# Rattus norvegicus Sema3a Semaphorin-3A

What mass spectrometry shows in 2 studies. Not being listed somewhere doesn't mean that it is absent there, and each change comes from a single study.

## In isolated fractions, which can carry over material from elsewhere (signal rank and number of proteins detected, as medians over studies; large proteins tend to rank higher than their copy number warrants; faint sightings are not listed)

- C6 cells, culture medium: no. 85 of 630 (1 study)
- L6 myoblasts, membranes: no. 1400 of 6200 (1 study)

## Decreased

- membrane-enriched fraction of rat L6 myoblast cell line differentiated into myotubes; 3 days of differentiation vs undifferentiated myoblasts: 1.8× (n=3)
- membrane-enriched fraction of rat L6 myoblast cell line differentiated into myotubes; 7-day myotubes vs undifferentiated myoblasts: 2.4× (n=3)